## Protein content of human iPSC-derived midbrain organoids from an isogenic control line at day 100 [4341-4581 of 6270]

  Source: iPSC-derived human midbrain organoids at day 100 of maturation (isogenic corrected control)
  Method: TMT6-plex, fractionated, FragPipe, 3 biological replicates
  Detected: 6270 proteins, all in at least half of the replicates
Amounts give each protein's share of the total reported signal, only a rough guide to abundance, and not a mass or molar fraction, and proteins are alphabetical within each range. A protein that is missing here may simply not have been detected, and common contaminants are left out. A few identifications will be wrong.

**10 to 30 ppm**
Protein AATF (AATF) [Q9NY61]; Phospholipid-transporting ATPase ABCA3 (ABCA3) [Q99758]; sn-1-specific diacylglycerol lipase ABHD11 (ABHD11) [Q8NFV4]; Ankyrin repeat and BTB/POZ domain-containing protein 2 (ABTB2) [Q8N961]; Acyl-CoA-binding domain-containing protein 5 (ACBD5) [Q5T8D3]; Acyl-CoA synthetase short-chain family member 3, mitochondrial (ACSS3) [Q9H6R3]; Actin-related protein 3B (ACTR3B) [Q9P1U1]; Disintegrin and metalloproteinase domain-containing protein 11 (ADAM11) [O75078]; Disintegrin and metalloproteinase domain-containing protein 23 (ADAM23) [O75077]; A disintegrin and metalloproteinase with thrombospondin motifs 15 (ADAMTS15) [Q8TE58].
Axin interactor, dorsalization-associated protein (AIDA) [Q96BJ3]; Anaphase-promoting complex subunit 1 (ANAPC1) [Q9H1A4]; Anaphase-promoting complex subunit 4 (ANAPC4) [Q9UJX5]; Angiopoietin-related protein 6 (ANGPTL6) [Q8NI99]; Ankyrin repeat and LEM domain-containing protein 2 (ANKLE2) [Q86XL3]; AP-1 complex subunit sigma-2 (AP1S2) [P56377]; AT-rich interactive domain-containing protein 4A (ARID4A) [P29374]; Acid-sensing ion channel 1 (ASIC1) [P78348]; Autophagy-related protein 9A (ATG9A) [Q7Z3C6]; Serine-protein kinase ATM (ATM) [Q13315].
BCAS3 microtubule associated cell migration factor (BCAS3) [Q9H6U6]; BRO1 domain-containing protein BROX (BROX) [Q5VW32]; BUD13 homolog (BUD13) [Q9BRD0]; VWFA and cache domain-containing protein 1 (CACHD1) [Q5VU97]; Calcium-binding and coiled-coil domain-containing protein 2 (CALCOCO2) [Q13137]; CaM kinase-like vesicle-associated protein (CAMKV) [Q8NCB2]; Chromobox protein homolog 8 (CBX8) [Q9HC52]; Coiled-coil domain-containing protein 8 (CCDC8) [Q9H0W5]; Cadherin-15 (CDH15) [P55291]; Cyclin-dependent kinase 2 (CDK2) [P24941].
Cell surface hyaluronidase CEMIP2 (CEMIP2) [Q9UHN6]; Carbohydrate sulfotransferase 3 (CHST3) [Q7LGC8]; Claudin domain-containing protein 1 (CLDND1) [Q9NY35]; CCR4-NOT transcription complex subunit 2 (CNOT2) [Q9NZN8]; Procollagen galactosyltransferase 2 (COLGALT2) [Q8IYK4]; Cyclic AMP-responsive element-binding protein 1 (CREB1) [P16220]; Crk-like protein (CRKL) [P46109]; Cartilage acidic protein 1 (CRTAC1) [Q9NQ79]; Casein kinase I isoform epsilon (CSNK1E) [P49674]; Cystathionine gamma-lyase (CTH) [P32929].
Procathepsin L (CTSL) [P07711]; NADH-cytochrome b5 reductase 2 (CYB5R2) [Q6BCY4]; Sterol 26-hydroxylase, mitochondrial (CYP27A1) [Q02318]; D-2-hydroxyglutarate dehydrogenase, mitochondrial (D2HGDH) [Q8N465]; DCN1-like protein 5 (DCUN1D5) [Q9BTE7]; Triacylglycerol hydrolase DDHD2 (DDHD2) [O94830]; Derlin-1 (DERL1) [Q9BUN8]; Dickkopf-related protein 3 (DKK3) [Q9UBP4]; Auxilin (DNAJC6) [O75061]; Dynamin-binding protein (DNMBP) [Q6XZF7].
Pikachurin (EGFLAM) [Q63HQ2]; Histone-lysine N-methyltransferase EHMT1 (EHMT1) [Q9H9B1]; ER membrane protein complex subunit 10 (EMC10) [Q5UCC4]; Cytosolic endo-beta-N-acetylglucosaminidase (ENGASE) [Q8NFI3]; Receptor tyrosine-protein kinase erbB-2 (ERBB2) [P04626]; Enhancer of rudimentary homolog (ERH) [P84090]; Exosome complex component RRP40 (EXOSC3) [Q9NQT5]; Exosome complex component RRP45 (EXOSC9) [Q06265]; Fatty acid-binding protein, adipocyte (FABP4) [P15090]; Protein FAM118B (FAM118B) [Q9BPY3].
Protein FAM210B, mitochondrial (FAM210B) [Q96KR6]; FERM, ARHGEF and pleckstrin domain-containing protein 2 (FARP2) [O94887]; Ubiquitin-like FUBI-ribosomal protein eS30 fusion protein (FAU) [P62861]; Adrenodoxin, mitochondrial (FDX1) [P10109]; Mitochondrial fission 1 protein (FIS1) [Q9Y3D6]; FAD synthase (FLAD1) [Q8NFF5]; Leucine-rich repeat transmembrane protein FLRT2 (FLRT2) [O43155]; GA-binding protein subunit beta-1 (GABPB1) [Q06547]; Galactose-3-O-sulfotransferase 4 (GAL3ST4) [Q96RP7]; Polypeptide N-acetylgalactosaminyltransferase 16 (GALNT16) [Q8N428].
GTP cyclohydrolase 1 feedback regulatory protein (GCHFR) [P30047]; Guided entry of tail-anchored proteins factor 1 (GET1) [O00258]; PDZ domain-containing protein GIPC1 (GIPC1) [O14908]; Glycosyltransferase 8 domain-containing protein 1 (GLT8D1) [Q68CQ7]; Guanine nucleotide-binding protein subunit beta-like protein 1 (GNB1L) [Q9BYB4]; Guanine nucleotide-binding protein G(I)/G(S)/G(O) subunit gamma-2 (GNG2) [P59768]; Glycerol-3-phosphate acyltransferase 4 (GPAT4) [Q86UL3]; Glutathione S-transferase C-terminal domain-containing protein (GSTCD) [Q8NEC7]; Heat shock protein beta-3 (HSPB3) [Q12988]; Serine protease HTRA2, mitochondrial (HTRA2) [O43464].
Intraflagellar transport protein 122 homolog (IFT122) [Q9HBG6]; Intraflagellar transport protein 74 homolog (IFT74) [Q96LB3]; Intraflagellar transport protein 81 homolog (IFT81) [Q8WYA0]; Interleukin-1 receptor-associated kinase 4 (IRAK4) [Q9NWZ3]; Voltage-gated potassium channel subunit beta-2 (KCNAB2) [Q13303]; Keratocan (KERA) [O60938]; Dyslexia-associated protein KIAA0319-like protein (KIAA0319L) [Q8IZA0]; EKC/KEOPS complex subunit LAGE3 (LAGE3) [Q14657]; Leukocyte receptor cluster member 8 (LENG8) [Q96PV6]; RNA polymerase-associated protein LEO1 (LEO1) [Q8WVC0].
Leiomodin-3 (LMOD3) [Q0VAK6]; Phosphatidate phosphatase LPIN1 (LPIN1) [Q14693]; DISP complex protein LRCH3 (LRCH3) [Q96II8]; ADP-ribose glycohydrolase MACROD2 (MACROD2) [A1Z1Q3]; E3 ubiquitin-protein transferase MAEA (MAEA) [Q7L5Y9]; Mannosyl-oligosaccharide 1,2-alpha-mannosidase IB (MAN1A2) [O60476]; Myoglobin (MB) [P02144]; Membrane-bound transcription factor site-2 protease (MBTPS2) [O43462]; Methylcrotonoyl-CoA carboxylase subunit alpha, mitochondrial (MCCC1) [Q96RQ3]; Menin (MEN1) [O00255].
N(6)-adenosine-methyltransferase non-catalytic subunit METTL14 (METTL14) [Q9HCE5]; Multiple inositol polyphosphate phosphatase 1 (MINPP1) [Q9UNW1]; Target of rapamycin complex subunit LST8 (MLST8) [Q9BVC4]; Corrinoid adenosyltransferase MMAB (MMAB) [Q96EY8]; MORC family CW-type zinc finger protein 3 (MORC3) [Q14149]; Mortality factor 4-like protein 1 (MORF4L1) [Q9UBU8]; Small ribosomal subunit protein uS12m (MRPS12) [O15235]; Small ribosomal subunit protein mS40 (MRPS18B) [Q9Y676]; Small ribosomal subunit protein uS7m (MRPS7) [Q9Y2R9]; Interferon-induced GTP-binding protein Mx1 (MX1) [P20591].
Myosin-2 (MYH2) [Q9UKX2]; N-alpha-acetyltransferase 25, NatB auxiliary subunit (NAA25) [Q14CX7]; Nuclear cap-binding protein subunit 3 (NCBP3) [Q53F19]; Nuclear receptor coactivator 7 (NCOA7) [Q8NI08]; NADH dehydrogenase [ubiquinone] 1 alpha subcomplex subunit 7 (NDUFA7) [O95182]; Sialidase-1 (NEU1) [Q99519]; Neuroligin-3 (NLGN3) [Q9NZ94]; Nucleoside diphosphate kinase, mitochondrial (NME4) [O00746]; Nucleolar protein 11 (NOL11) [Q9H8H0]; Nucleolar protein 8 (NOL8) [Q76FK4].
Nurim (NRM) [Q8IXM6]; E3 SUMO-protein ligase NSE2 (NSMCE2) [Q96MF7]; Non-structural maintenance of chromosomes element 3 homolog (NSMCE3) [Q96MG7]; 28S rRNA (cytosine-C(5))-methyltransferase (NSUN5) [Q96P11]; NudC domain-containing protein 2 (NUDCD2) [Q8WVJ2]; Cleavage and polyadenylation specificity factor subunit 5 (NUDT21) [O43809]; Numb-like protein (NUMBL) [Q9Y6R0]; Nucleoporin NUP188 (NUP188) [Q5SRE5]; Oxysterol-binding protein-related protein 11 (OSBPL11) [Q9BXB4]; Proteasomal ATPase-associated factor 1 (PAAF1) [Q9BRP4].
Phosphofurin acidic cluster sorting protein 2 (PACS2) [Q86VP3]; Protein kinase C and casein kinase substrate in neurons protein 1 (PACSIN1) [Q9BY11]; Palmdelphin (PALMD) [Q9NP74]; Pantothenate kinase 2, mitochondrial (PANK2) [Q9BZ23]; Pappalysin-1 (PAPPA) [Q13219]; Probable proline--tRNA ligase, mitochondrial (PARS2) [Q7L3T8]; Protocadherin beta-2 (PCDHB2) [Q9Y5E7]; Procollagen C-endopeptidase enhancer 2 (PCOLCE2) [Q9UKZ9]; Neuroendocrine convertase 1 (PCSK1) [P29120]; Phosducin-like protein 3 (PDCL3) [Q9H2J4].
PDZ and LIM domain protein 3 (PDLIM3) [Q53GG5]; PDZ domain-containing protein 8 (PDZD8) [Q8NEN9]; Phosphoglycerate kinase 2 (PGK2) [P07205]; Phosphatase and actin regulator 2 (PHACTR2) [O75167]; Phosphorylated adapter RNA export protein (PHAX) [Q9H814]; PHD finger protein 24 (PHF24) [Q9UPV7]; Type 2 phosphatidylinositol 4,5-bisphosphate 4-phosphatase (PIP4P2) [Q8N4L2]; E3 ubiquitin-protein ligase Praja-2 (PJA2) [O43164]; Pleckstrin homology domain-containing family A member 2 (PLEKHA2) [Q9HB19]; Phospholipid scramblase 3 (PLSCR3) [Q9NRY6].
Nuclear envelope pore membrane protein POM 121 (POM121) [Q96HA1]; Liprin-alpha-2 (PPFIA2) [O75334]; Protoporphyrinogen oxidase (PPOX) [P50336]; Neurabin-1 (PPP1R9A) [Q9ULJ8]; Serine/threonine-protein phosphatase 4 catalytic subunit (PPP4C) [P60510]; PRKR-interacting protein 1 (PRKRIP1) [Q9H875]; Mitochondrial ribonuclease P catalytic subunit (PRORP) [O15091]; Paired mesoderm homeobox protein 1 (PRRX1) [P54821]; Phosphatidylglycerophosphatase and protein-tyrosine phosphatase 1 (PTPMT1) [Q8WUK0]; Tyrosine-protein phosphatase non-receptor type 13 (PTPN13) [Q12923].
Poliovirus receptor (PVR) [P15151]; Ras-related protein Rab-30 (RAB30) [Q15771]; Ras-related protein Rab-33B (RAB33B) [Q9H082]; RAF proto-oncogene serine/threonine-protein kinase (RAF1) [P04049]; Retinoblastoma-associated protein (RB1) [P06400]; Probable RNA-binding protein 19 (RBM19) [Q9Y4C8]; E3 ubiquitin-protein ligase RBX1 (RBX1) [P62877]; Retinol dehydrogenase 13 (RDH13) [Q8NBN7]; Receptor expression-enhancing protein 3 (REEP3) [Q6NUK4]; Large ribosomal subunit protein eL29 (RPL29) [P47914].
Ribosomal protein S6 kinase beta-1 (RPS6KB1) [P23443]; Stearoyl-CoA desaturase (SCD) [O00767]; Protein SCO2 homolog, mitochondrial (SCO2) [O43819]; Histone-lysine N-methyltransferase SETDB1 (SETDB1) [Q15047]; SH3 domain-binding protein 4 (SH3BP4) [Q9P0V3]; SH3 domain-binding protein 5-like (SH3BP5L) [Q7L8J4]; Serine/threonine-protein kinase SIK3 (SIK3) [Q9Y2K2]; Homeobox protein SIX2 (SIX2) [Q9NPC8]; Mitochondrial dicarboxylate carrier (SLC25A10) [Q9UBX3]; Long-chain fatty acid transport protein 3 (SLC27A3) [Q5K4L6].
Large neutral amino acids transporter small subunit 4 (SLC43A2) [Q8N370]; Structural maintenance of chromosomes protein 2 (SMC2) [O95347]; Telomerase-binding protein EST1A (SMG6) [Q86US8]; Nonsense-mediated mRNA decay factor SMG9 (SMG9) [Q9H0W8]; Sphingomyelin phosphodiesterase 3 (SMPD3) [Q9NY59]; Smoothelin (SMTN) [P53814]; Ankyrin repeat domain-containing protein SOWAHC (SOWAHC) [Q53LP3]; Spastin (SPAST) [Q9UBP0]; Spermatogenesis-associated serine-rich protein 2 (SPATS2) [Q86XZ4]; Syntaxin-6 (STX6) [O43752].
Synaptopodin 2-like protein (SYNPO2L) [Q9H987]; Transmembrane anterior posterior transformation protein 1 homolog (TAPT1) [Q6NXT6]; TBC1 domain family member 23 (TBC1D23) [Q9NUY8]; F-box-like/WD repeat-containing protein TBL1X (TBL1X) [O60907]; Transcription elongation factor A protein-like 3 (TCEAL3) [Q969E4]; V-type proton ATPase 116 kDa subunit a 3 (TCIRG1) [Q13488]; Tuftelin-interacting protein 11 (TFIP11) [Q9UBB9]; THO complex subunit 7 (THOC7) [Q6I9Y2]; Transmembrane emp24 domain-containing protein 5 (TMED5) [Q9Y3A6]; Torsin-1A-interacting protein 2 (TOR1AIP2) [Q8NFQ8].
Apoptosis-stimulating of p53 protein 2 (TP53BP2) [Q13625]; Trafficking protein particle complex subunit 10 (TRAPPC10) [P48553]; Trafficking protein particle complex subunit 13 (TRAPPC13) [A5PLN9]; Tripartite motif-containing protein 55 (TRIM55) [Q9BYV6]; Telomerase RNA component interacting RNase (TRIR) [Q9BQ61]; Transformation/transcription domain-associated protein (TRRAP) [Q9Y4A5]; Pseudouridylate synthase TRUB1 (TRUB1) [Q8WWH5]; TSC22 domain family protein 4 (TSC22D4) [Q9Y3Q8]; Tetraspanin-4 (TSPAN4) [O14817]; Tetratricopeptide repeat protein 38 (TTC38) [Q5R3I4].
Tubulin--tyrosine ligase (TTL) [Q8NG68]; Thymidine phosphorylase (TYMP) [P19971]; Ubiquitin-conjugating enzyme E2 J1 (UBE2J1) [Q9Y385]; Ubiquitin-conjugating enzyme E2 Q1 (UBE2Q1) [Q7Z7E8]; Ubiquitin conjugation factor E4 B (UBE4B) [O95155]; E3 ubiquitin-protein ligase UBR2 (UBR2) [Q8IWV8]; Ubiquitin carboxyl-terminal hydrolase 16 (USP16) [Q9Y5T5]; Ubiquitin carboxyl-terminal hydrolase 22 (USP22) [Q9UPT9]; U3 small nucleolar RNA-associated protein 14 homolog A (UTP14A) [Q9BVJ6]; U3 small nucleolar RNA-associated protein 4 homolog (UTP4) [Q969X6].
Vesicle-associated membrane protein 2 (VAMP2) [P63027]; Vam6/Vps39-like protein (VPS39) [Q96JC1]; V-set and transmembrane domain-containing protein 2-like protein (VSTM2L) [Q96N03]; WAS protein family homolog 2 (WASH2P) [Q6VEQ5]; WD repeat and coiled-coil-containing protein (WDCP) [Q9H6R7]; pre-mRNA 3' end processing protein WDR33 (WDR33) [Q9C0J8]; WD repeat-containing protein 46 (WDR46) [O15213]; GATOR2 complex protein WDR59 (WDR59) [Q6PJI9]; WD repeat-containing protein 70 (WDR70) [Q9NW82]; WD repeat-containing protein 75 (WDR75) [Q8IWA0].
Y-box-binding protein 3 (YBX3) [P16989]; Palmitoyltransferase ZDHHC5 (ZDHHC5) [Q9C0B5]; E3 ubiquitin-protein ligase ZFP91 (ZFP91) [Q96JP5]; Zinc finger Y-chromosomal protein (ZFY) [P08048]; Zinc finger protein with KRAB and SCAN domains 8 (ZKSCAN8) [Q15776]; Zinc finger protein 148 (ZNF148) [Q9UQR1]; Zinc finger protein 330 (ZNF330) [Q9Y3S2]; Zinc finger protein 460 (ZNF460) [Q14592]; Zinc finger protein 532 (ZNF532) [Q9HCE3]; Zinc finger protein 655 (ZNF655) [Q8N720].
Zinc finger protein 771 (ZNF771) [Q7L3S4].